Putative TonB exported protein (BT_3921), Bacteroides thetaiotaomicron

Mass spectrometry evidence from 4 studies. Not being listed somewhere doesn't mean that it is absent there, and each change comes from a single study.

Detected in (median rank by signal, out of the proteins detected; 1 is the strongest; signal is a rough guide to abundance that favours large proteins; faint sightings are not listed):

cultured cells (Bacteroides thetaiotaomicron with Agathobacter rectalis) [#1100 of 2000 (1 study)]
cultured cells [#1300 of 2000 (3 studies, 1100 to 1400)]

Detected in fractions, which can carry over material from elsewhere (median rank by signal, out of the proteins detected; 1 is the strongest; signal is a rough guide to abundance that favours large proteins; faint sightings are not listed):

cultured cells, membranes [#900 of 3200 (1 study)]